HMGB3, High mobility group protein B3 in Bos taurus [Q32L31]

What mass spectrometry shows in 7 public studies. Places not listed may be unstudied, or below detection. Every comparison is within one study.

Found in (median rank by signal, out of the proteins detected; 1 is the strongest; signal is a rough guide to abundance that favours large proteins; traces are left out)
rumen wall | #250 of 560 (1 study)
testis | #730 of 4400 (1 study)
cumulus cells | #510 of 2100 (1 study)
MDBK cells | #1400 of 3100 (1 study)
MDBK cells (Bos taurus with Caprine alphaherpesvirus 1) | #1500 of 3100 (1 study)
blastocyst | #1300 of 2200 (2 studies)
myoblasts | #2000 of 4800 (1 study)

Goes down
conventional differentiation medium vs undifferentiated myoblasts in myoblast medium — primary bovine myoblast lines derived from skeletal muscle and expanded in culture — 1.8× (n=2)